**Gallus gallus PI4K2A (PI3K/PI4K domain-containing protein) [F1NCQ1]**

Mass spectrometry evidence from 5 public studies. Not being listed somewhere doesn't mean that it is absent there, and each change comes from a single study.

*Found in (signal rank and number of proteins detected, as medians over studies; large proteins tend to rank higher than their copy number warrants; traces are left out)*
* DT40 cells | no. 1800 of 6100 (1 study)
* bursa of Fabricius (Gallus gallus with Reticuloendotheliosis virus) | no. 2800 of 5600 (1 study)
* midbrain | no. 3900 of 5800 (1 study)

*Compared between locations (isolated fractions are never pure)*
* migrasomes (trypsin) vs cell body — Gallus gallus embryo cells — 1.5x higher (n=2)

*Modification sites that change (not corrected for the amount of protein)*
* S37+S41 phosphorylation (F1NCQ1): 4 h incubation at 37.8 °C vs diapause — chicken embryos (blastoderm) — 1.3x lower (n=3)